Title: UGGT1 (UDP-glucose glycoprotein glucosyltransferase 1), Chlorocebus sabaeus [A0A0D9RWE1]

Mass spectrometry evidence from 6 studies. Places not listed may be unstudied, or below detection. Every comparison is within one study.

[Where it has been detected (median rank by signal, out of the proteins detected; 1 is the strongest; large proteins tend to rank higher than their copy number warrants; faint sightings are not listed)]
Vero E6 cells (Chlorocebus sabaeus with Severe acute respiratory syndrome coronavirus 2): no. 420 of 4300 (5 studies, 260 to 450)
Vero E6 cells: no. 490 of 5100 (2 studies, 230 to 740)
COS-7 cells: no. 890 of 7900 (1 study)